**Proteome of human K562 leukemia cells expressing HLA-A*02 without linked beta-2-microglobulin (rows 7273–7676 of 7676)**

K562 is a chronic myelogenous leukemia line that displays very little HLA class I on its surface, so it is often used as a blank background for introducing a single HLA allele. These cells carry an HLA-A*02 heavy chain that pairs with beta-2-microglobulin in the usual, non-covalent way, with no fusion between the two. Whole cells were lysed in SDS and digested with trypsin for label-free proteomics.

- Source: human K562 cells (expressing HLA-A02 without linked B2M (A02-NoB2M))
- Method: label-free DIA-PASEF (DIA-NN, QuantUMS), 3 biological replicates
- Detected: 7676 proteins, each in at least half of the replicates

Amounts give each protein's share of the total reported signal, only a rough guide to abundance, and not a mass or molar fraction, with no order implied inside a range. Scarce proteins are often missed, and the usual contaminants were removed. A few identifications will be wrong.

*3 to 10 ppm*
- ATP-binding cassette sub-family C member 10 (ABCC10) [Q5T3U5]
- Disintegrin and metalloproteinase domain-containing protein 15 (ADAM15) [Q13444]
- tRNA-specific adenosine deaminase 1 (ADAT1) [Q9BUB4]
- AarF domain-containing protein kinase 1 (ADCK1) [Q86TW2]
- Adenylate cyclase type 7 (ADCY7) [P51828]
- Zinc finger protein AEBP2 (AEBP2) [Q6ZN18]
- Alpha-methylacyl-CoA racemase (AMACR) [Q9UHK6]
- Adenomatous polyposis coli protein (APC) [P25054]
- Amyloid protein-binding protein 2 (APPBP2) [Q92624]
- Rho guanine nucleotide exchange factor 10 (ARHGEF10) [O15013]
- ADP-ribosylation factor-like protein 6 (ARL6) [Q9H0F7]
- Armadillo repeat-containing protein 7 (ARMC7) [Q9H6L4]
- Arf-GAP with SH3 domain, ANK repeat and PH domain-containing protein 2 (ASAP2) [O43150]
- Asparagine synthetase domain-containing protein 1 (ASNSD1) [Q9NWL6]
- Single-strand DNA endonuclease ASTE1 (ASTE1) [Q2TB18]
- Ubiquitin-like-conjugating enzyme ATG10 (ATG10) [Q9H0Y0]
- Ataxin-1-like (ATXN1L) [P0C7T5]
- B-cell CLL/lymphoma 9-like protein (BCL9L) [Q86UU0]
- Breast cancer type 2 susceptibility protein (BRCA2) [P51587]
- Fanconi anemia group J protein (BRIP1) [Q9BX63]
- Bromodomain and WD repeat-containing protein 3 (BRWD3) [Q6RI45]
- Caspase recruitment domain-containing protein 8 (CARD8) [Q9Y2G2]
- Peripheral plasma membrane protein CASK (CASK) [O14936]
- Coiled-coil domain-containing protein 14 (CCDC14) [Q49A88]
- Coiled-coil domain-containing protein 18 (CCDC18) [Q5T9S5]
- G1/S-specific cyclin-D2 (CCND2) [P30279]
- CD99 antigen-like protein 2 (CD99L2) [Q8TCZ2]
- Cell division cycle-associated protein 7 (CDCA7) [Q9BWT1]
- DNA replication factor Cdt1 (CDT1) [Q9H211]
- CCAAT/enhancer-binding protein gamma (CEBPG) [P53567]
- Centrosomal protein of 57 kDa (CEP57) [Q86XR8]
- Centrosomal protein CEP57L1 (CEP57L1) [Q8IYX8]
- Cilia- and flagella-associated protein 418 (CFAP418) [Q96NL8]
- Choline/ethanolamine kinase (CHKB) [Q9Y259]
- Protein capicua homolog (CIC) [Q96RK0]
- Centrobin (CNTROB) [Q8N137]
- Complexin-1 (CPLX1) [O14810]
- Peroxisomal carnitine O-octanoyltransferase (CROT) [Q9UKG9]
- CREB-regulated transcription coactivator 1 (CRTC1) [Q6UUV9]
- Cryptochrome-2 (CRY2) [Q49AN0]
- Chondroitin sulfate N-acetylgalactosaminyltransferase 2 (CSGALNACT2) [Q8N6G5]
- Casein kinase I isoform gamma-3 (CSNK1G3) [Q9Y6M4]
- CST complex subunit CTC1 (CTC1) [Q2NKJ3]
- Cullin-9 (CUL9) [Q8IWT3]
- CXXC-type zinc finger protein 5 (CXXC5) [Q7LFL8]
- Cytohesin-2 (CYTH2) [Q99418]
- DDB1- and CUL4-associated factor 10 (DCAF10) [Q5QP82]
- DDB1- and CUL4-associated factor 17 (DCAF17) [Q5H9S7]
- Epithelial discoidin domain-containing receptor 1 (DDR1) [Q08345]
- DENN domain-containing protein 1B (DENND1B) [Q6P3S1]
- GATOR1 complex protein DEPDC5 (DEPDC5) [O75140]
- D-glutamate cyclase, mitochondrial (DGLUCY) [Q7Z3D6]
- Dual specificity protein phosphatase 13B (DUSP13B) [Q9UII6]
- Cytoplasmic dynein 2 intermediate chain 1 (DYNC2I1) [Q8WVS4]
- Transcription factor E2F6 (E2F6) [O75461]
- Endonuclease/exonuclease/phosphatase family domain-containing protein 1 (EEPD1) [Q7L9B9]
- Very long chain fatty acid elongase 6 (ELOVL6) [Q9H5J4]
- Ectonucleotide pyrophosphatase/phosphodiesterase family member 3 (ENPP3) [O14638]
- Steroid hormone receptor ERR2 (ESRRB) [O95718]
- ETS translocation variant 3 (ETV3) [P41162]
- Serine protease FAM111A (FAM111A) [Q96PZ2]
- Protein FAM171A1 (FAM171A1) [Q5VUB5]
- Protein FAM234B (FAM234B) [A2RU67]
- Fanconi anemia group E protein (FANCE) [Q9HB96]
- Fanconi anemia group F protein (FANCF) [Q9NPI8]
- F-box DNA helicase 1 (FBH1) [Q8NFZ0]
- F-box/LRR-repeat protein 6 (FBXL6) [Q8N531]
- F-box/WD repeat-containing protein 4 (FBXW4) [P57775]
- GDP-fucose protein O-fucosyltransferase 4 (FUT11) [Q495W5]
- Fizzy-related protein homolog (FZR1) [Q9UM11]
- N-acetylglucosamine-1-phosphotransferase subunits alpha/beta (GNPTAB) [Q3T906]
- Protein GUCD1 (GUCD1) [Q96NT3]
- Helicase POLQ-like (HELQ) [Q8TDG4]
- Transcription factor HES-1 (HES1) [Q14469]
- Little elongation complex subunit 1 (ICE1) [Q9Y2F5]
- Interferon-induced protein with tetratricopeptide repeats 3 (IFIT3) [O14879]
- Intraflagellar transport protein 22 homolog (IFT22) [Q9H7X7]
- Interleukin-18 receptor 1 (IL18R1) [Q13478]
- Interleukin-27 receptor subunit alpha (IL27RA) [Q6UWB1]
- Inhibin beta E chain (INHBE) [P58166]
- Insulin receptor substrate 2 (IRS2) [Q9Y4H2]
- Integrin alpha-IIb (ITGA2B) [P08514]
- Integrin beta-2 (ITGB2) [P05107]
- Integral membrane protein 2A (ITM2A) [O43736]
- Inositol 1,4,5-trisphosphate receptor-interacting protein (ITPRIP) [Q8IWB1]
- Protein Jade-1 (JADE1) [Q6IE81]
- Katanin p60 ATPase-containing subunit A-like 1 (KATNAL1) [Q9BW62]
- BTB/POZ domain-containing protein KCTD20 (KCTD20) [Q7Z5Y7]
- Uncharacterized protein KIAA0232 (KIAA0232) [Q92628]
- Centrosomal protein kizuna (KIZ) [Q2M2Z5]
- Krueppel-like factor 16 (KLF16) [Q9BXK1]
- Kelch-like protein 8 (KLHL8) [Q9P2G9]
- Galectin-9 (LGALS9) [O00182]
- LLGL scribble cell polarity complex component 2 (LLGL2) [Q6P1M3]
- C2H2-type domain-containing protein (LOC402624) [B7ZLF3]
- C-Jun-amino-terminal kinase-interacting protein 3 (MAPK8IP3) [Q9UPT6]
- Methyl-CpG-binding domain protein 6 (MBD6) [Q96DN6]
- DNA helicase MCM8 (MCM8) [Q9UJA3]
- Melanotransferrin (MELTF) [P08582]
- RNA-binding protein MEX3D (MEX3D) [Q86XN8]
- Malignant fibrous histiocytoma-amplified sequence 1 (MFHAS1) [Q9Y4C4]
- Mesoderm induction early response protein 2 (MIER2) [Q8N344]
- Mitoguardin 2 (MIGA2) [Q7L4E1]
- Myeloid leukemia factor 1 (MLF1) [P58340]
- Max-binding protein MNT (MNT) [Q99583]
- Alpha/beta-tubulin-N-acetyltransferase 9 (NAT9) [Q9BTE0]
- Nuclear receptor coactivator 4 (NCOA4) [Q13772]
- Neurogenic locus notch homolog protein 1 (NOTCH1) [P46531]
- 8-oxo-dGDP phosphatase NUDT18 (NUDT18) [Q6ZVK8]
- PPP2R1A-PPP2R2A-interacting phosphatase regulator 1 (PABIR1) [Q96E09]
- Serine/threonine-protein kinase PAK 1 (PAK1) [Q13153]
- Protein PALS1 (PALS1) [Q8N3R9]
- Polycomb group RING finger protein 2 (PCGF2) [P35227]
- cGMP-inhibited 3',5'-cyclic phosphodiesterase 3B (PDE3B) [Q13370]
- Peroxisome biogenesis factor 10 (PEX10) [O60683]
- Post-GPI attachment to proteins factor 6 (PGAP6) [Q9HCN3]
- PHD finger protein 20 (PHF20) [Q9BVI0]
- Phosphatidylinositol N-acetylglucosaminyltransferase subunit Q (PIGQ) [Q9BRB3]
- Pleckstrin homology domain-containing family G member 2 (PLEKHG2) [Q9H7P9]
- Pleckstrin homology domain-containing family H member 3 (PLEKHH3) [Q7Z736]
- Serine/threonine-protein kinase PLK4 (PLK4) [O00444]
- Phospholipid phosphatase-related protein type 3 (PLPPR3) [Q6T4P5]
- POC1 centriolar protein homolog A (POC1A) [Q8NBT0]
- Protein phosphatase 1D (PPM1D) [O15297]
- Protein phosphatase 1 regulatory subunit 15B (PPP1R15B) [Q5SWA1]
- Protein phosphatase 1 regulatory subunit 16A (PPP1R16A) [Q96I34]
- Proteoglycan 4 (PRG4) [Q92954]
- 5'-AMP-activated protein kinase subunit beta-2 (PRKAB2) [O43741]
- Protein PRR14L (PRR14L) [Q5THK1]
- PWWP domain-containing protein 2A (PWWP2A) [Q96N64]
- PWWP domain-containing DNA repair factor 3A (PWWP3A) [Q2TAK8]
- Coiled-coil domain-containing protein R3HCC1L (R3HCC1L) [Q7Z5L2]
- Ras-related protein Rab-27B (RAB27B) [O00194]
- Ras-related protein Rab-3B (RAB3B) [P20337]
- Rab-like protein 2A (RABL2A/RABL2B) [Q9UBK7]
- Rho-related BTB domain-containing protein 3 (RHOBTB3) [O94955]
- Rhophilin-2 (RHPN2) [Q8IUC4]
- E3 ubiquitin-protein ligase RNF130 (RNF130) [Q86XS8]
- E3 ubiquitin-protein ligase RNF149 (RNF149) [Q8NC42]
- E3 ubiquitin-protein ligase RNF166 (RNF166) [Q96A37]
- E3 ubiquitin-protein ligase RNF167 (RNF167) [Q9H6Y7]
- E3 ubiquitin-protein ligase NRDP1 (RNF41) [Q9H4P4]
- Regulator of telomere elongation helicase 1 (RTEL1) [Q9NZ71]
- RWD domain-containing protein 2A (RWDD2A) [Q9UIY3]
- SH2B adapter protein 1 (SH2B1) [Q9NRF2]
- SH2 domain-containing adapter protein B (SHB) [Q15464]
- Tyrosine-protein phosphatase non-receptor type substrate 1 (SIRPA) [P78324]
- Ski-like protein (SKIL) [P12757]
- Mitoferrin-1 (SLC25A37) [Q9NYZ2]
- Mitochondrial glutathione transporter SLC25A39 (SLC25A39) [Q9BZJ4]
- Long-chain fatty acid transport protein 1 (SLC27A1) [Q6PCB7]
- CMP-sialic acid transporter (SLC35A1) [P78382]
- Zinc transporter ZIP6 (SLC39A6) [Q13433]
- Solute carrier family 41 member 3 (SLC41A3) [Q96GZ6]
- Solute carrier family 52, riboflavin transporter, member 2 (SLC52A2) [Q9HAB3]
- Structure-specific endonuclease subunit SLX4 (SLX4) [Q8IY92]
- Protein-lysine N-methyltransferase SMYD4 (SMYD4) [Q8IYR2]
- Synaptosomal-associated protein 47 (SNAP47) [Q5SQN1]
- snRNA-activating protein complex subunit 4 (SNAPC4) [Q5SXM2]
- Sp110 nuclear body protein (SP110) [Q9HB58]
- Sphingosine kinase 2 (SPHK2) [Q9NRA0]
- SPRY domain-containing protein 3 (SPRYD3) [Q8NCJ5]
- STE20-related kinase adapter protein beta (STRADB) [Q9C0K7]
- TATA box-binding protein-associated factor RNA polymerase I subunit A (TAF1A) [Q15573]
- 3'-5' RNA nuclease TATDN2 (TATDN2) [Q93075]
- TBC1 domain family member 25 (TBC1D25) [Q3MII6]
- Tubulin-specific chaperone cofactor E-like protein (TBCEL) [Q5QJ74]
- TANK-binding kinase 1-binding protein 1 (TBKBP1) [A7MCY6]
- Trichoplein keratin filament-binding protein (TCHP) [Q9BT92]
- Peroxynitrite isomerase THAP4 (THAP4) [Q8WY91]
- Treslin (TICRR) [Q7Z2Z1]
- TLC domain-containing protein 1 (TLCD1) [Q96CP7]
- Transmembrane protein 131-like (TMEM131L) [A2VDJ0]
- Endosomal/lysosomal proton channel TMEM175 (TMEM175) [Q9BSA9]
- Transmembrane protein 248 (TMEM248) [Q9NWD8]
- Transmembrane protein 39A (TMEM39A) [Q9NV64]
- Transmembrane protein 62 (TMEM62) [Q0P6H9]
- Tumor protein p53-inducible protein 11 (TP53I11) [O14683]
- Thiamine pyrophosphokinase 1 (TPK1) [Q9H3S4]
- Taperin (TPRN) [Q4KMQ1]
- Translocating chain-associated membrane protein 2 (TRAM2) [Q15035]
- Tripartite motif-containing protein 44 (TRIM44) [Q96DX7]
- E3 ubiquitin-protein ligase TRIM68 (TRIM68) [Q6AZZ1]
- Testis-specific Y-encoded-like protein 5 (TSPYL5) [Q86VY4]
- Tetratricopeptide repeat protein 14 (TTC14) [Q96N46]
- Tuftelin (TUFT1) [Q9NNX1]
- Ubiquitin carboxyl-terminal hydrolase 33 (USP33) [Q8TEY7]
- Vang-like protein 1 (VANGL1) [Q8TAA9]
- WD repeat-containing protein 25 (WDR25) [Q64LD2]
- Zinc finger BED domain-containing protein 4 (ZBED4) [O75132]
- Zinc finger BED domain-containing protein 6 (ZBED6) [P86452]
- Zinc finger and BTB domain-containing protein 14 (ZBTB14) [O43829]
- Zinc finger C2HC domain-containing protein 1A (ZC2HC1A) [Q96GY0]
- Palmitoyltransferase ZDHHC18 (ZDHHC18) [Q9NUE0]
- Palmitoyltransferase ZDHHC8 (ZDHHC8) [Q9ULC8]
- Protein zer-1 homolog (ZER1) [Q7Z7L7]
- AN1-type zinc finger protein 5 (ZFAND5) [O76080]
- mRNA decay activator protein ZFP36L1 (ZFP36L1) [Q07352]
- Zinc finger matrin-type protein 5 (ZMAT5) [Q9UDW3]
- Zinc finger MYND domain-containing protein 11 (ZMYND11) [Q15326]
- Zinc finger protein 195 (ZNF195) [O14628]
- Zinc finger protein 280A (ZNF280A) [P59817]
- Zinc finger protein 3 (ZNF3) [P17036]
- Zinc finger protein 391 (ZNF391) [Q9UJN7]
- U2 small nuclear ribonucleoprotein auxiliary factor 35 kDa subunit-related protein 2 (ZRSR2) [Q15696]
- ZZ-type zinc finger-containing protein 3 (ZZZ3) [Q8IYH5]

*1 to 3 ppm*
- Protein ABHD13 (ABHD13) [Q7L211]
- Protein ABHD18 (ABHD18) [Q0P651]
- Abl interactor 2 (ABI2) [Q9NYB9]
- Acyl-CoA dehydrogenase family member 11 (ACAD11) [Q709F0]
- Actin-related protein 3B (ACTR3B) [Q9P1U1]
- Adhesion G protein-coupled receptor E2 (ADGRE2) [Q9UHX3]
- Adiponectin receptor protein 2 (ADIPOR2) [Q86V24]
- 5-aminolevulinate synthase, non-specific, mitochondrial (ALAS1) [P13196]
- Alpha-amylase 1B (AMY1B/AMY1C/AMY1A/…) [P0DTE7]
- Ankyrin repeat domain-containing protein 10 (ANKRD10) [Q9NXR5]
- Aprataxin and PNK-like factor (APLF) [Q8IW19]
- Rho GTPase-activating protein 22 (ARHGAP22) [Q7Z5H3]
- LisH domain-containing protein ARMC9 (ARMC9) [Q7Z3E5]
- Ankyrin repeat and SOCS box protein 7 (ASB7) [Q9H672]
- Ankyrin repeat and SOCS box protein 9 (ASB9) [Q96DX5]
- Ataxin-7 (ATXN7) [O15265]
- BBSome complex member BBS7 (BBS7) [Q8IWZ6]
- Basal cell adhesion molecule (BCAM) [P50895]
- Transcription factor TFIIIB component B'' homolog (BDP1) [A6H8Y1]
- Bone morphogenetic protein receptor type-1A (BMPR1A) [P36894]
- Butyrophilin subfamily 2 member A1 (BTN2A1) [Q7KYR7]
- Calmodulin-regulated spectrin-associated protein 2 (CAMSAP2) [Q08AD1]
- Chromobox protein homolog 6 (CBX6) [O95503]
- Coiled-coil domain-containing protein 69 (CCDC69) [A6NI79]
- Coiled-coil domain-containing protein 8 (CCDC8) [Q9H0W5]
- Protein Daple (CCDC88C) [Q9P219]
- CD320 antigen (CD320) [Q9NPF0]
- Dual specificity protein phosphatase CDC14A (CDC14A) [Q9UNH5]
- Cyclin-dependent kinase 10 (CDK10) [Q15131]
- Cerebellar degeneration-related protein 2 (CDR2) [Q01850]
- Centrosomal protein of 63 kDa (CEP63) [Q96MT8]
- Ceramide synthase 4 (CERS4) [Q9HA82]
- Carboxylesterase 3 (CES3) [Q6UWW8]
- CASP8 and FADD-like apoptosis regulator (CFLAR) [O15519]
- Choline dehydrogenase, mitochondrial (CHDH) [Q8NE62]
- Metal transporter CNNM2 (CNNM2) [Q9H8M5]
- Collagen alpha-3(VI) chain (COL6A3) [P12111]
- Cellular retinoic acid-binding protein 2 (CRABP2) [P29373]
- Cysteine and glycine-rich protein 2 (CSRP2) [Q16527]
- Alpha-catulin (CTNNAL1) [Q9UBT7]
- DALR anticodon-binding domain-containing protein 3 (DALRD3) [Q5D0E6]
- Discoidin, CUB and LCCL domain-containing protein 1 (DCBLD1) [Q8N8Z6]
- ATP-dependent RNA helicase DHX58 (DHX58) [Q96C10]
- Cyclin-D-binding Myb-like transcription factor 1 (DMTF1) [Q9Y222]
- D-aminoacyl-tRNA deacylase 2 (DTD2) [Q96FN9]
- Dual specificity protein phosphatase 14 (DUSP14) [O95147]
- Transcription factor E2F2 (E2F2) [Q14209]
- Transcription factor E2F5 (E2F5) [Q15329]
- Transcription factor E2F8 (E2F8) [A0AVK6]
- Ephrin-B1 (EFNB1) [P98172]
- Epidermal growth factor receptor kinase substrate 8-like protein 2 (EPS8L2) [Q9H6S3]
- DNA excision repair protein ERCC-8 (ERCC8) [Q13216]
- Exostosin-1 (EXT1) [Q16394]
- Proteinase-activated receptor 1 (F2R) [P25116]
- Protein FAM117B (FAM117B) [Q6P1L5]
- Fibulin-1 (FBLN1) [P23142]
- F-box only protein 33 (FBXO33) [Q7Z6M2]
- Protein fem-1 homolog A (FEM1A) [Q9BSK4]
- Ferry endosomal RAB5 effector complex subunit 3 (FERRY3) [Q9NQ89]
- Ribitol 5-phosphate transferase FKRP (FKRP) [Q9H9S5]
- FERM domain-containing protein 4A (FRMD4A) [Q9P2Q2]
- Polypeptide N-acetylgalactosaminyltransferase 10 (GALNT10) [Q86SR1]
- Neutral alpha-glucosidase C (GANC) [Q8TET4]
- G patch domain and ankyrin repeat-containing protein 1 (GPANK1) [O95872]
- Glutathione S-transferase A3 (GSTA3) [Q16772]
- Transcription factor IIIA (GTF3A) [Q92664]
- Hydroxyacylglutathione hydrolase-like protein (HAGHL) [Q6PII5]
- Host cell factor 2 (HCFC2) [Q9Y5Z7]
- Hexosaminidase D (HEXD) [Q8WVB3]
- Homeodomain-interacting protein kinase 1 (HIPK1) [Q86Z02]
- HMG domain-containing protein 3 (HMGXB3) [Q12766]
- Intraflagellar transport protein 80 homolog (IFT80) [Q9P2H3]
- Inositol polyphosphate multikinase (IPMK) [Q8NFU5]
- Insulin gene enhancer protein ISL-2 (ISL2) [Q96A47]
- Josephin-1 (JOSD1) [Q15040]
- Lysine-specific demethylase 4C (KDM4C) [Q9H3R0]
- Kinesin light chain 3 (KLC3) [Q6P597]
- Kelch domain-containing protein 7B (KLHDC7B) [Q96G42]
- Kelch-like protein 42 (KLHL42) [Q9P2K6]
- Inactive histone-lysine N-methyltransferase 2E (KMT2E) [Q8IZD2]
- Keratin, type II cytoskeletal 7 (KRT7) [P08729]
- LanC-like protein 3 (LANCL3) [Q6ZV70]
- Ligand-dependent corepressor (LCOR) [Q96JN0]
- Protein lin-28 homolog A (LIN28A) [Q9H9Z2]
- Lipase maturation factor 1 (LMF1) [Q96S06]
- Leucine-rich repeat and fibronectin type III domain-containing protein 1 (LRFN1) [Q9P244]
- Leucine-rich repeat-containing protein 28 (LRRC28) [Q86X40]
- Microtubule-associated protein tau (MAPT) [P10636]
- E3 ubiquitin-protein ligase MARCHF7 (MARCHF7) [Q9H992]
- Megakaryocyte-associated tyrosine-protein kinase (MATK) [P42679]
- Membrane-bound transcription factor site-1 protease (MBTPS1) [Q14703]
- RNA-binding E3 ubiquitin-protein ligase MEX3C (MEX3C) [Q5U5Q3]
- Mis18-binding protein 1 (MIS18BP1) [Q6P0N0]
- Neprilysin (MME) [P08473]
- Myb/SANT-like DNA-binding domain-containing protein 7 (MSANTD7) [A0A1W2PQ72]
- Mdm2-binding protein (MTBP) [Q96DY7]
- Phosphatidylinositol-3,5-bisphosphate 3-phosphatase MTMR4 (MTMR4) [Q9NYA4]
- Nucleus accumbens-associated protein 2 (NACC2) [Q96BF6]
- Nuclear apoptosis-inducing factor 1 (NAIF1) [Q69YI7]
- Ninein (NIN) [Q8N4C6]
- Magnesium transporter NIPA2 (NIPA2) [Q8N8Q9]
- Protein NipSnap homolog 3B (NIPSNAP3B) [Q9BS92]
- Uridine diphosphate glucose pyrophosphatase NUDT14 (NUDT14) [O95848]
- Phosphofurin acidic cluster sorting protein 2 (PACS2) [Q86VP3]
- High affinity cAMP-specific and IBMX-insensitive 3',5'-cyclic phosphodiesterase 8A (PDE8A) [O60658]
- Polyhomeotic-like protein 1 (PHC1) [P78364]
- GPI ethanolamine phosphate transferase 1 (PIGN) [O95427]
- Pleckstrin homology domain-containing family A member 8 (PLEKHA8) [Q96JA3]
- Plexin-B1 (PLXNB1) [O43157]
- POC1 centriolar protein homolog B (POC1B) [Q8TC44]
- DNA-directed DNA/RNA polymerase mu (POLM) [Q9NP87]
- DNA-directed RNA polymerase III subunit RPC7-like (POLR3GL) [Q9BT43]
- Protein phosphatase 1 regulatory subunit 37 (PPP1R37) [O75864]
- Protein phosphatase 1 regulatory subunit 3E (PPP1R3E) [Q9H7J1]
- PRELI domain-containing protein 1, mitochondrial (PRELID1) [Q9Y255]
- PRELI domain containing protein 3B (PRELID3B) [Q9Y3B1]
- 5'-AMP-activated protein kinase subunit gamma-2 (PRKAG2) [Q9UGJ0]
- Serine/threonine-protein kinase D3 (PRKD3) [O94806]
- Prostasin (PRSS8) [Q16651]
- Proteasome subunit beta type-8 (PSMB8) [P28062]
- Peroxisomal membrane protein 4 (PXMP4) [Q9Y6I8]
- Protein preY, mitochondrial (PYURF) [Q96I23]
- DNA repair and recombination protein RAD54B (RAD54B) [Q9Y620]
- RB-associated KRAB zinc finger protein (RBAK) [Q9NYW8]
- DNA endonuclease RBBP8 (RBBP8) [Q99708]
- RE1-silencing transcription factor (REST) [Q13127]
- RANBP2-like and GRIP domain-containing protein 1 (RGPD1) [P0DJD0]
- GTP-binding protein Rit1 (RIT1) [Q92963]
- E3 ubiquitin-protein ligase RNF216 (RNF216) [Q9NWF9]
- E3 ubiquitin-protein ligase RNF6 (RNF6) [Q9Y252]
- X-linked retinitis pigmentosa GTPase regulator (RPGR) [Q92834]
- Protein S100-A10 (S100A10) [P60903]
- Polycomb protein SCMH1 (SCMH1) [Q96GD3]
- Syndecan-3 (SDC3) [O75056]
- Sialic acid-binding Ig-like lectin 6 (SIGLEC6) [O43699]
- Signal-induced proliferation-associated 1-like protein 3 (SIPA1L3) [O60292]
- Solute carrier family 15 member 4 (SLC15A4) [Q8N697]
- Solute carrier family 25 member 16 (SLC25A16) [P16260]
- Mitochondrial glycine transporter (SLC25A38) [Q96DW6]
- Solute carrier family 35 member E2B (SLC35E2B) [P0CK96]
- Solute carrier family 66 member 2 (SLC66A2) [Q8N2U9]
- Sodium/hydrogen exchanger 1 (SLC9A1) [P19634]
- SMC5-SMC6 complex localization factor protein 2 (SLF2) [Q8IX21]
- Protein SLX4IP (SLX4IP) [Q5VYV7]
- snRNA-activating protein complex subunit 3 (SNAPC3) [Q92966]
- Transcription factor Sp4 (SP4) [Q02446]
- Spermatogenesis-associated protein 33 (SPATA33) [Q96N06]
- Protein phosphatase Slingshot homolog 2 (SSH2) [Q76I76]
- StAR-related lipid transfer protein 4 (STARD4) [Q96DR4]
- Serine/threonine-protein kinase 16 (STK16) [O75716]
- Serine/threonine-protein kinase 17A (STK17A) [Q9UEE5]
- Tapasin-related protein (TAPBPL) [Q9BX59]
- TBC1 domain family member 1 (TBC1D1) [Q86TI0]
- TBC1 domain family member 12 (TBC1D12) [O60347]
- T-box transcription factor TBX15 (TBX15) [Q96SF7]
- T-complex protein 11-like protein 2 (TCP11L2) [Q8N4U5]
- Telomerase protein component 1 (TEP1) [Q99973]
- Thrombospondin-1 (THBS1) [P07996]
- TIR domain-containing adapter molecule 1 (TICAM1) [Q8IUC6]
- Transketolase-like protein 1 (TKTL1) [P51854]
- TLC domain-containing protein 3A (TLCD3A) [Q8TBR7]
- Transmembrane protein 120B (TMEM120B) [A0PK00]
- Transmembrane protein 143 (TMEM143) [Q96AN5]
- BOS complex subunit TMEM147 (TMEM147) [Q9BVK8]
- E3 ubiquitin-protein ligase Topors (TOPORS) [Q9NS56]
- Two pore channel protein 1 (TPCN1) [Q9ULQ1]
- Transcriptional-regulating factor 1 (TRERF1) [Q96PN7]
- Tripartite motif-containing protein 26 (TRIM26) [Q12899]
- Tetratricopeptide repeat protein 31 (TTC31) [Q49AM3]
- Protein tweety homolog 3 (TTYH3) [Q9C0H2]
- Tyrosine-protein kinase receptor TYRO3 (TYRO3) [Q06418]
- UV-stimulated scaffold protein A (UVSSA) [Q2YD98]
- WD repeat-containing protein 19 (WDR19) [Q8NEZ3]
- WD repeat-containing protein 54 (WDR54) [Q9H977]
- Zinc finger and BTB domain-containing protein 44 (ZBTB44) [Q8NCP5]
- Zinc finger CCCH domain-containing protein 10 (ZC3H10) [Q96K80]
- Palmitoyltransferase ZDHHC14 (ZDHHC14) [Q8IZN3]
- Zinc finger protein 1 homolog (ZFP1) [Q6P2D0]
- Zinc finger protein ZFPM2 (ZFPM2) [Q8WW38]
- Zinc fingers and homeoboxes protein 3 (ZHX3) [Q9H4I2]
- Neurotrophin receptor-interacting factor homolog (ZNF274) [Q96GC6]
- Zinc finger protein 317 (ZNF317) [Q96PQ6]
- Zinc finger protein 362 (ZNF362) [Q5T0B9]
- Zinc finger protein 616 (ZNF616) [Q08AN1]
- Zinc finger protein 668 (ZNF668) [Q96K58]
- Zinc finger protein 775 (ZNF775) [Q96BV0]
- Zinc finger protein 780A (ZNF780A) [O75290]
- Zinc finger and SCAN domain-containing protein 31 (ZSCAN31) [Q96LW9]

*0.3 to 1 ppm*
- Coiled-coil domain-containing protein 92 (CCDC92) [Q53HC0]
- Deuterosome assembly protein 1 (DEUP1) [Q05D60]
- GA-binding protein subunit beta-2 (GABPB2) [Q8TAK5]
- Nuclear protein MDM1 (MDM1) [Q8TC05]
- StAR-related lipid transfer protein 8 (STARD8) [Q92502]
- Transforming growth factor-beta-induced protein ig-h3 (TGFBI) [Q15582]
- E3 ubiquitin ligase TRAF3IP2 (TRAF3IP2) [O43734]
- E3 ubiquitin-protein ligase TRIM37 (TRIM37) [O94972]
- Ubiquitin carboxyl-terminal hydrolase 37 (USP37) [Q86T82]
- Zinc finger protein 670 (ZNF670) [Q9BS34]